**R144.12 (Uncharacterized protein R144.12), Caenorhabditis elegans**

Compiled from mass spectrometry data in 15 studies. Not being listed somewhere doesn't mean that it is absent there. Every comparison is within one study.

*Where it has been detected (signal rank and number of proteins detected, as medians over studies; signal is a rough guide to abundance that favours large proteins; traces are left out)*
  gonad  rank 1500 of 2700 (1 study)
  young adult  rank 2300 of 5400 (1 study)
  whole animal  rank 2300 of 5500 (2 studies, 1800 to 2800)
  L4 larva  rank 2700 of 6000 (1 study)
  whole body  rank 2600 of 5200 (6 studies, 1400 to 3600)
  whole organism  rank 2800 of 4800 (4 studies, 1200 to 2800)

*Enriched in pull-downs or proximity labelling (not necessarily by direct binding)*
  streptavidin pull-downs from Caenorhabditis elegans worms | UFD-3 TurboID pull-down vs no TurboID control | quantified only in UFD-3 TurboID (n=3)
  streptavidin pull-downs from young adult Caenorhabditis elegans with transgenes expressed in body wall muscle | UNC-45-miniTurbo proximity labelling vs UNC-45-FLAG negative control | quantified only in UNC-45 miniTurbo (n=5)